DUF642 domain-containing protein (At5g14150) in Arabidopsis thaliana

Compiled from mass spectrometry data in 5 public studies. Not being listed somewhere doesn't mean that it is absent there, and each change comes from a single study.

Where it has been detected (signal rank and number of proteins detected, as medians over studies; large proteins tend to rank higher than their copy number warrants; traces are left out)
- root — no. 2400 of 7600 (3 studies, 1500 to 2800)

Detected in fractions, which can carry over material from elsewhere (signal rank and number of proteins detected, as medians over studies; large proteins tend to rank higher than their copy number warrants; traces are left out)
- root, plasma membrane — no. 1200 of 4800 (1 study)

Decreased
- 12-day-old Arabidopsis thaliana seedlings; snap33-1 mutant vs wild type: 2x (n=3)